Gallus gallus 40S ribosomal protein S30 (FAU)

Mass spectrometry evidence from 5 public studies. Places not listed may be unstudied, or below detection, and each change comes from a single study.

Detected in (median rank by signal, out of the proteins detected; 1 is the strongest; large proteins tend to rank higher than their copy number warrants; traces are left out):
midbrain	no. 96 of 5800 (1 study)
chondrogenic micromass culture	no. 170 of 5900 (1 study)
liver	no. 220 of 1200 (1 study)
skeletal muscle	no. 210 of 1000 (1 study)
DT40 cells	no. 660 of 6100 (1 study)
bursa of Fabricius (Gallus gallus with Reticuloendotheliosis virus)	no. 3200 of 5600 (1 study)

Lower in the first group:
day 15 vs day 1 of chondrogenic culture, in chondrogenic micromass cultures from chicken embryonic limb bud chondroprogenitor cells: 2x (n=3)
day 6 vs day 1 of chondrogenic culture, in chondrogenic micromass cultures from chicken embryonic limb bud chondroprogenitor cells: 9.9x (n=3)